# Arabidopsis thaliana OM64 Outer envelope protein 64, mitochondrial

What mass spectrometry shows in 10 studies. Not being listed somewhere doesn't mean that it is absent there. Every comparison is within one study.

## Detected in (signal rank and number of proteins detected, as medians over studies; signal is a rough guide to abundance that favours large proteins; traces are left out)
* cell suspension culture — no. 1800 of 4800 (1 study)
* root — no. 3700 of 7600 (3 studies, 3200 to 3800)

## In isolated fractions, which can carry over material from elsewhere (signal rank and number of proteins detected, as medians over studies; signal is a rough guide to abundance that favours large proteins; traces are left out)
* root, plasma membrane — no. 1100 of 4800 (1 study)

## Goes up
* phosphate vs phosphate-starved — Arabidopsis thaliana suspension cell cultures — 1.6x (n=4)
* phosphite vs phosphate-starved — Arabidopsis thaliana suspension cell cultures — 1.7x (n=4)
* ciaf1-1 mutant vs wild type Col-0 — leaves of mature rosette of Arabidopsis thaliana — 1.3x (n=2)
* imbibed (48 h) vs after-ripened seeds, monosomal fraction — seeds of Arabidopsis thaliana accession Cvi-0 — 2.6x (n=3)
* Cvi-0 vs Col-0, imbibed seeds, monosomal fraction — seeds of Arabidopsis thaliana accession Cvi-0 vs seeds of Arabidopsis thaliana accession Col-0 — 4x (n=3)
* lon1-1 mutant vs wild type Col-0 — 8-day-old dark-grown seedlings of Arabidopsis thaliana — 3x (n=3)

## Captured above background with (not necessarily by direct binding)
* mRACE pull-down of MTF-labelled mitochondria vs wild-type negative control, root cultures — mRACE affinity purifications from Arabidopsis thaliana root cultures — 3.3x (n=3)
* mRACE pull-down of MTF-labelled mitochondria vs wild-type negative control, seedlings — mRACE affinity purifications from seedlings of Arabidopsis thaliana — 35x (n=4)